LOC100816644 (CMP/dCMP-type deaminase domain-containing protein), Glycine max

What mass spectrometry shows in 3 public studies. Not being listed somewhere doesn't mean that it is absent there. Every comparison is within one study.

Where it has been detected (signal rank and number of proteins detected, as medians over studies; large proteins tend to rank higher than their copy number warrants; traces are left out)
leaf	no. 1800 of 7200 (1 study)
radicle	no. 1500 of 3100 (1 study)
root	no. 2800 of 5500 (1 study)

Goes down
flooding (2 days) vs non-flooded, in wild type — roots including hypocotyl of 4-day-old soybean seedlings, cultivar Enrei — 2x (n=3)
flooding (2 days) vs non-flooded, in mutant line — roots including hypocotyl of 4-day-old soybean seedlings, flooding-tolerant mutant line — 1.8x (n=3)